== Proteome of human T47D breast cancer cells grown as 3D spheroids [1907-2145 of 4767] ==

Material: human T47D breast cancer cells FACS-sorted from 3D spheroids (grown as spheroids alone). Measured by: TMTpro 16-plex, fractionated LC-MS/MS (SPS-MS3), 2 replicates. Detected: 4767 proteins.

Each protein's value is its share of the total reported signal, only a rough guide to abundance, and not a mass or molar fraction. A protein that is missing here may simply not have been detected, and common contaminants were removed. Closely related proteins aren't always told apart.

WD repeat domain phosphoinositide-interacting protein 4 (WDR45) [Q9Y484]: 90 ppm; Large ribosomal subunit protein uL4m (MRPL4) [Q9BYD3]: 90 ppm; Adenylate kinase isoenzyme 6 (AK6) [Q9Y3D8]: 90 ppm; Pterin-4-alpha-carbinolamine dehydratase (PCBD1) [P61457]: 90 ppm; Histone-lysine N-methyltransferase EHMT2 (EHMT2) [Q96KQ7]: 90 ppm; TRIO and F-actin-binding protein (TRIOBP) [Q9H2D6]: 90 ppm; Helicase MOV-10 (MOV10) [Q9HCE1]: 89 ppm; Armadillo repeat-containing protein 6 (ARMC6) [Q6NXE6]: 89 ppm; Large ribosomal subunit protein mL64 (GADD45GIP1) [Q8TAE8]: 89 ppm; TBC1 domain family member 9B (TBC1D9B) [Q66K14]: 89 ppm; Gem-associated protein 5 (GEMIN5) [Q8TEQ6]: 89 ppm; Protein LYRIC (MTDH) [Q86UE4]: 89 ppm; Leucine-rich repeat flightless-interacting protein 2 (LRRFIP2) [Q9Y608]: 89 ppm; Interferon-induced 35 kDa protein (IFI35) [P80217]: 89 ppm; Sin3 histone deacetylase corepressor complex component SDS3 (SUDS3) [Q9H7L9]: 89 ppm; Elongation factor-like GTPase 1 (EFL1) [Q7Z2Z2]: 89 ppm; Microtubule-associated protein RP/EB family member 2 (MAPRE2) [Q15555]: 89 ppm; Vacuolar protein sorting-associated protein 16 homolog (VPS16) [Q9H269]: 89 ppm; Protein unc-119 homolog B (UNC119B) [A6NIH7]: 88 ppm; NAD(P)H oxidoreductase RTN4IP1, mitochondrial (RTN4IP1) [Q8WWV3]: 88 ppm; Lysosomal acid glucosylceramidase (GBA1) [P04062]: 88 ppm; Interferon-inducible double-stranded RNA-dependent protein kinase activator A (PRKRA) [O75569]: 88 ppm; Zinc finger protein 638 (ZNF638) [Q14966]: 88 ppm; High mobility group protein B2 (HMGB2) [P26583]: 88 ppm; SWI/SNF-related matrix-associated actin-dependent regulator of chromatin subfamily A member 4 (SMARCA4) [P51532]: 88 ppm; Trafficking protein particle complex subunit 3 (TRAPPC3) [O43617]: 88 ppm; Glutathione S-transferase Mu 2 (GSTM2) [P28161]: 88 ppm; Complex III assembly factor LYRM7 (LYRM7) [Q5U5X0]: 88 ppm.
Cysteine-rich protein 2 (CRIP2) [P52943]: 88 ppm; Epithelial splicing regulatory protein 2 (ESRP2) [Q9H6T0]: 88 ppm; Apoptosis regulator BAX (BAX) [Q07812]: 87 ppm; V-type proton ATPase subunit D (ATP6V1D) [Q9Y5K8]: 87 ppm; EH domain-binding protein 1-like protein 1 (EHBP1L1) [Q8N3D4]: 87 ppm; Epithelial splicing regulatory protein 1 (ESRP1) [Q6NXG1]: 87 ppm; Transcriptional repressor p66-beta (GATAD2B) [Q8WXI9]: 87 ppm; GTPase NRas (NRAS) [P01111]: 87 ppm; F-BAR domain only protein 2 (FCHO2) [Q0JRZ9]: 87 ppm; Leucine-rich repeat-containing protein 59 (LRRC59) [Q96AG4]: 87 ppm; Iron-responsive element-binding protein 2 (IREB2) [P48200]: 87 ppm; SRSF protein kinase 1 (SRPK1) [Q96SB4]: 87 ppm; Activating signal cointegrator 1 complex subunit 2 (ASCC2) [Q9H1I8]: 86 ppm; Unconventional prefoldin RPB5 interactor 1 (URI1) [O94763]: 86 ppm; Protein bicaudal D homolog 2 (BICD2) [Q8TD16]: 86 ppm; Ketosamine-3-kinase (FN3KRP) [Q9HA64]: 86 ppm; Abl interactor 2 (ABI2) [Q9NYB9]: 86 ppm; Synergin gamma (SYNRG) [Q9UMZ2]: 86 ppm; DNA primase large subunit (PRIM2) [P49643]: 86 ppm; Echinoderm microtubule-associated protein-like 2 (EML2) [O95834]: 86 ppm; Ubiquitin-conjugating enzyme E2 E3 (UBE2E3) [Q969T4]: 86 ppm; SWI/SNF-related matrix-associated actin-dependent regulator of chromatin subfamily D member 2 (SMARCD2) [Q92925]: 85 ppm; Sortilin (SORT1) [Q99523]: 85 ppm; Serine/threonine-protein phosphatase 4 catalytic subunit (PPP4C) [P60510]: 85 ppm; TOM1-like protein 2 (TOM1L2) [Q6ZVM7]: 85 ppm; Carbonic anhydrase 2 (CA2) [P00918]: 85 ppm; tRNA methyltransferase 10 homolog C (TRMT10C) [Q7L0Y3]: 85 ppm; UPF0696 protein C11orf68 (C11orf68) [Q9H3H3]: 85 ppm.
Dual specificity mitogen-activated protein kinase kinase 1 (MAP2K1) [Q02750]: 84 ppm; NADH dehydrogenase [ubiquinone] iron-sulfur protein 8, mitochondrial (NDUFS8) [O00217]: 84 ppm; Disks large-associated protein 5 (DLGAP5) [Q15398]: 84 ppm; Nucleolar protein 16 (NOP16) [Q9Y3C1]: 84 ppm; Putative hydrolase DDAH2 (DDAH2) [O95865]: 84 ppm; ADP-ribosylation factor 5 (ARF5) [P84085]: 84 ppm; Lysophospholipase-like protein 1 (LYPLAL1) [Q5VWZ2]: 84 ppm; BRCA2 and CDKN1A-interacting protein (BCCIP) [Q9P287]: 84 ppm; 2-amino-3-ketobutyrate coenzyme A ligase, mitochondrial (GCAT) [O75600]: 84 ppm; DNA repair protein XRCC4 (XRCC4) [Q13426]: 83 ppm; 5'-AMP-activated protein kinase catalytic subunit alpha-1 (PRKAA1) [Q13131]: 83 ppm; Ceramide transfer protein (CERT1) [Q9Y5P4]: 83 ppm; GTP-binding protein 4 (GTPBP4) [Q9BZE4]: 83 ppm; Cytoplasmic FMR1-interacting protein 2 (CYFIP2) [Q96F07]: 83 ppm; AP-2 complex subunit alpha-2 (AP2A2) [O94973]: 83 ppm; Protein SCAF11 (SCAF11) [Q99590]: 83 ppm; S-formylglutathione hydrolase (ESD) [P10768]: 83 ppm; Deoxyribonuclease TATDN1 (TATDN1) [Q6P1N9]: 83 ppm; Cytoplasmic 60S subunit biogenesis factor ZNF622 (ZNF622) [Q969S3]: 83 ppm; Centrosomal protein of 41 kDa (CEP41) [Q9BYV8]: 83 ppm; Poly(ADP-ribose) glycohydrolase (PARG) [Q86W56]: 83 ppm; 26S proteasome non-ATPase regulatory subunit 9 (PSMD9) [O00233]: 83 ppm; General transcription factor 3C polypeptide 4 (GTF3C4) [Q9UKN8]: 83 ppm; REST corepressor 1 (RCOR1) [Q9UKL0]: 83 ppm; Translation initiation factor eIF2B subunit delta (EIF2B4) [Q9UI10]: 83 ppm; Protein LSM14 homolog A (LSM14A) [Q8ND56]: 83 ppm; BAG family molecular chaperone regulator 3 (BAG3) [O95817]: 83 ppm; 2-iminobutanoate/2-iminopropanoate deaminase (RIDA) [P52758]: 82 ppm.
Splicing regulatory glutamine/lysine-rich protein 1 (SREK1) [Q8WXA9]: 82 ppm; Nucleoporin NUP35 (NUP35) [Q8NFH5]: 82 ppm; Phosphatidylglycerophosphatase and protein-tyrosine phosphatase 1 (PTPMT1) [Q8WUK0]: 82 ppm; Small ribosomal subunit protein mS35 (MRPS35) [P82673]: 82 ppm; Ras-related protein Rab-10 (RAB10) [P61026]: 82 ppm; G2/mitotic-specific cyclin-B1 (CCNB1) [P14635]: 82 ppm; ADP-ribosylation factor-like protein 1 (ARL1) [P40616]: 82 ppm; Glycogen [starch] synthase, muscle (GYS1) [P13807]: 82 ppm; Large ribosomal subunit protein eL31 (RPL31) [P62899]: 82 ppm; THO complex subunit 5 (THOC5) [Q13769]: 82 ppm; Nuclear pore complex protein Nup160 (NUP160) [Q12769]: 82 ppm; Flotillin-1 (FLOT1) [O75955]: 81 ppm; Alpha-parvin (PARVA) [Q9NVD7]: 81 ppm; Periodic tryptophan protein 1 homolog (PWP1) [Q13610]: 81 ppm; Protein WWC3 (WWC3) [Q9ULE0]: 81 ppm; Golgi membrane protein 1 (GOLM1) [Q8NBJ4]: 81 ppm; Splicing factor 3B subunit 6 (SF3B6) [Q9Y3B4]: 81 ppm; COP9 signalosome complex subunit 3 (COPS3) [Q9UNS2]: 81 ppm; Pyruvate dehydrogenase protein X component, mitochondrial (PDHX) [O00330]: 81 ppm; Gamma-taxilin (TXLNG) [Q9NUQ3]: 81 ppm; Stromal membrane-associated protein 2 (SMAP2) [Q8WU79]: 81 ppm; Kinesin-like protein KIF1B (KIF1B) [O60333]: 81 ppm; Dipeptidyl peptidase 2 (DPP7) [Q9UHL4]: 81 ppm; Ribosome quality control complex subunit NEMF (NEMF) [O60524]: 81 ppm; Peptidyl-prolyl cis-trans isomerase G (PPIG) [Q13427]: 81 ppm; Beta-adrenergic receptor kinase 1 (GRK2) [P25098]: 80 ppm; Pre-mRNA-splicing regulator WTAP (WTAP) [Q15007]: 80 ppm; Telomerase RNA component interacting RNase (TRIR) [Q9BQ61]: 80 ppm.
Thymidylate synthase (TYMS) [P04818]: 80 ppm; ADP-ribosylation factor 6 (ARF6) [P62330]: 80 ppm; Importin subunit alpha-3 (KPNA4) [O00629]: 80 ppm; Transcriptional activator protein Pur-alpha (PURA) [Q00577]: 80 ppm; Myb-binding protein 1A (MYBBP1A) [Q9BQG0]: 80 ppm; DNA polymerase delta subunit 2 (POLD2) [P49005]: 80 ppm; ATP-dependent RNA helicase DDX24 (DDX24) [Q9GZR7]: 80 ppm; Lariat debranching enzyme (DBR1) [Q9UK59]: 80 ppm; Phosphomannomutase 1 (PMM1) [Q92871]: 80 ppm; Serine/threonine-protein kinase N2 (PKN2) [Q16513]: 80 ppm; Hydroxymethylglutaryl-CoA lyase, mitochondrial (HMGCL) [P35914]: 80 ppm; Ras-related protein Rab-3D (RAB3D) [O95716]: 80 ppm; Propionyl-CoA carboxylase alpha chain, mitochondrial (PCCA) [P05165]: 80 ppm; Probable aminopeptidase NPEPL1 (NPEPL1) [Q8NDH3]: 80 ppm; Guanine nucleotide-binding protein-like 3 (GNL3) [Q9BVP2]: 80 ppm; Trafficking protein particle complex subunit 2-like protein (TRAPPC2L) [Q9UL33]: 79 ppm; Protein CIP2A (CIP2A) [Q8TCG1]: 79 ppm; Sulfotransferase 2B1 (SULT2B1) [O00204]: 79 ppm; Desmoglein-2 (DSG2) [Q14126]: 79 ppm; Surfeit locus protein 2 (SURF2) [Q15527]: 79 ppm; Synaptobrevin homolog YKT6 (YKT6) [O15498]: 79 ppm; Serine/arginine-rich splicing factor 11 (SRSF11) [Q05519]: 79 ppm; YTH domain-containing family protein 1 (YTHDF1) [Q9BYJ9]: 79 ppm; Ras-related protein Rab-8A (RAB8A) [P61006]: 79 ppm; Isopentenyl-diphosphate Delta-isomerase 1 (IDI1) [Q13907]: 79 ppm; Formin-binding protein 4 (FNBP4) [Q8N3X1]: 79 ppm; Carnitine O-palmitoyltransferase 2, mitochondrial (CPT2) [P23786]: 79 ppm; Large ribosomal subunit protein mL38 (MRPL38) [Q96DV4]: 79 ppm.
Ataxin-2 (ATXN2) [Q99700]: 79 ppm; Reticulon-4 (RTN4) [Q9NQC3]: 79 ppm; Pre-mRNA-splicing factor 38B (PRPF38B) [Q5VTL8]: 79 ppm; SAP30-binding protein (SAP30BP) [Q9UHR5]: 79 ppm; Erlin-2 (ERLIN2) [O94905]: 79 ppm; FH1/FH2 domain-containing protein 1 (FHOD1) [Q9Y613]: 78 ppm; Rab3 GTPase-activating protein catalytic subunit (RAB3GAP1) [Q15042]: 78 ppm; Nonsense-mediated mRNA decay factor SMG8 (SMG8) [Q8ND04]: 78 ppm; Eukaryotic translation initiation factor 4 gamma 3 (EIF4G3) [A0A0A0MSA7]: 78 ppm; Transducin beta-like protein 3 (TBL3) [Q12788]: 78 ppm; Spliceosome-associated protein CWC27 homolog (CWC27) [Q6UX04]: 78 ppm; Dihydropyrimidine dehydrogenase [NADP(+)] (DPYD) [Q12882]: 78 ppm; Transforming acidic coiled-coil-containing protein 1 (TACC1) [O75410]: 78 ppm; RNA-binding protein 26 (RBM26) [Q5T8P6]: 78 ppm; Coilin (COIL) [P38432]: 78 ppm; TOM1-like protein 1 (TOM1L1) [O75674]: 78 ppm; Myosin-2 (MYH2) [Q9UKX2]: 78 ppm; Inosine triphosphate pyrophosphatase (ITPA) [Q9BY32]: 78 ppm; Epsin-2 (EPN2) [O95208]: 78 ppm; Breast carcinoma-amplified sequence 1 (BCAS1) [O75363]: 77 ppm; Suppressor APC domain-containing protein 2 (SAPCD2) [Q86UD0]: 77 ppm; Small ribosomal subunit protein mS29 (DAP3) [P51398]: 77 ppm; FAST kinase domain-containing protein 4 (TBRG4) [Q969Z0]: 77 ppm; Integrin alpha-2 (ITGA2) [P17301]: 77 ppm; Charged multivesicular body protein 4a (CHMP4A) [Q9BY43]: 77 ppm; Coiled-coil domain-containing protein 25 (CCDC25) [Q86WR0]: 77 ppm; Cohesin subunit SA-2 (STAG2) [Q8N3U4]: 77 ppm; Oxysterol-binding protein-related protein 2 (OSBPL2) [Q9H1P3]: 77 ppm.
FMR1-interacting protein NUFIP2 (NUFIP2) [Q7Z417]: 77 ppm; LIM and cysteine-rich domains protein 1 (LMCD1) [Q9NZU5]: 77 ppm; Protein transport protein Sec24D (SEC24D) [O94855]: 77 ppm; 5'(3')-deoxyribonucleotidase, cytosolic type (NT5C) [Q8TCD5]: 77 ppm; Eukaryotic translation initiation factor 4E type 2 (EIF4E2) [O60573]: 77 ppm; 5'-3' exoribonuclease 1 (XRN1) [Q8IZH2]: 77 ppm; Glycylpeptide N-tetradecanoyltransferase 2 (NMT2) [O60551]: 76 ppm; Prefoldin subunit 2 (PFDN2) [Q9UHV9]: 76 ppm; Band 4.1-like protein 5 (EPB41L5) [Q9HCM4]: 76 ppm; BTB/POZ domain-containing protein KCTD12 (KCTD12) [Q96CX2]: 76 ppm; Enolase-phosphatase E1 (ENOPH1) [Q9UHY7]: 76 ppm; Hyaluronan mediated motility receptor (HMMR) [O75330]: 76 ppm; RNA-binding protein NOB1 (NOB1) [Q9ULX3]: 76 ppm; TBC1 domain family member 4 (TBC1D4) [O60343]: 76 ppm; Transforming acidic coiled-coil-containing protein 2 (TACC2) [O95359]: 75 ppm; Arf-GAP with coiled-coil, ANK repeat and PH domain-containing protein 2 (ACAP2) [Q15057]: 75 ppm; 28S rRNA (cytosine(4447)-C(5))-methyltransferase (NOP2) [P46087]: 75 ppm; Serine/threonine-protein phosphatase 2A 56 kDa regulatory subunit alpha isoform (PPP2R5A) [Q15172]: 75 ppm; Exosome complex component RRP42 (EXOSC7) [Q15024]: 75 ppm; Afadin (AFDN) [P55196]: 75 ppm; Arfaptin-2 (ARFIP2) [P53365]: 75 ppm; Ras-related protein Rab-5B (RAB5B) [P61020]: 75 ppm; Golgin subfamily A member 5 (GOLGA5) [Q8TBA6]: 75 ppm; Charged multivesicular body protein 5 (CHMP5) [Q9NZZ3]: 75 ppm; Disks large-associated protein 4 (DLGAP4) [Q9Y2H0]: 75 ppm; Protein SEC13 homolog (SEC13) [P55735]: 75 ppm; Mitochondrial disaggregase (CLPB) [Q9H078]: 75 ppm; Uroporphyrinogen decarboxylase (UROD) [P06132]: 75 ppm.
Protein transport protein Sec24A (SEC24A) [O95486]: 75 ppm; Protein mono-ADP-ribosyltransferase PARP4 (PARP4) [Q9UKK3]: 75 ppm; Serine/threonine-protein kinase TBK1 (TBK1) [Q9UHD2]: 74 ppm; HBS1-like protein (HBS1L) [Q9Y450]: 74 ppm; Nuclear cap-binding protein subunit 3 (NCBP3) [Q53F19]: 74 ppm; Protein PML (PML) [P29590]: 74 ppm; Zinc phosphodiesterase ELAC protein 2 (ELAC2) [Q9BQ52]: 74 ppm; Integrator complex subunit 3 (INTS3) [Q68E01]: 74 ppm; ATP synthase F(1) complex subunit delta, mitochondrial (ATP5F1D) [P30049]: 74 ppm; Nuclear factor NF-kappa-B p105 subunit (NFKB1) [P19838]: 74 ppm; Phosphorylated adapter RNA export protein (PHAX) [Q9H814]: 74 ppm; Eukaryotic translation elongation factor 1 epsilon-1 (EEF1E1) [O43324]: 74 ppm; SURP and G-patch domain-containing protein 1 (SUGP1) [Q8IWZ8]: 74 ppm; Sorting nexin-9 (SNX9) [Q9Y5X1]: 74 ppm; Large ribosomal subunit protein uL13m (MRPL13) [Q9BYD1]: 74 ppm; Protein AATF (AATF) [Q9NY61]: 74 ppm; Rootletin (CROCC) [Q5TZA2]: 74 ppm; GTP-binding protein Rheb (RHEB) [Q15382]: 74 ppm; COMMD3-BMI1 readthrough (COMMD3-BMI1) [R4GMX3]: 74 ppm; ADP-ribose glycohydrolase OARD1 (OARD1) [Q9Y530]: 74 ppm; Aminoacylase-1 (ACY1) [Q03154]: 74 ppm; Intersectin-2 (ITSN2) [Q9NZM3]: 74 ppm; Citron Rho-interacting kinase (CIT) [O14578]: 74 ppm; Neurobeachin (NBEA) [Q8NFP9]: 73 ppm; Cilia- and flagella-associated protein 20 (CFAP20) [Q9Y6A4]: 73 ppm; Perilipin-2 (PLIN2) [Q99541]: 73 ppm; Centrosomal protein of 170 kDa (CEP170) [Q5SW79]: 73 ppm; REST corepressor 3 (RCOR3) [Q9P2K3]: 73 ppm.
Kinetochore protein NDC80 homolog (NDC80) [O14777]: 73 ppm; DIS3-like exonuclease 2 (DIS3L2) [Q8IYB7]: 73 ppm; Differentially expressed in FDCP 6 homolog (DEF6) [Q9H4E7]: 73 ppm; Catechol O-methyltransferase (COMT) [P21964]: 73 ppm; DnaJ homolog subfamily A member 3, mitochondrial (DNAJA3) [Q96EY1]: 73 ppm; Multifunctional methyltransferase subunit TRM112-like protein (TRMT112) [Q9UI30]: 73 ppm; ATP-dependent RNA helicase DDX18 (DDX18) [Q9NVP1]: 72 ppm; Nucleoporin SEH1 (SEH1L) [Q96EE3]: 72 ppm; Pyridoxal phosphate homeostasis protein (PLPBP) [O94903]: 72 ppm; SRC kinase signaling inhibitor 1 (SRCIN1) [Q9C0H9]: 72 ppm; Tumor necrosis factor receptor type 1-associated DEATH domain protein (TRADD) [Q15628]: 72 ppm; DNA polymerase epsilon subunit 3 (POLE3) [Q9NRF9]: 72 ppm; Ubiquitin-conjugating enzyme E2 R1 (CDC34) [P49427]: 72 ppm; Heat shock 70 kDa protein 14 (HSPA14) [Q0VDF9]: 72 ppm; NFATC2-interacting protein (NFATC2IP) [Q8NCF5]: 72 ppm.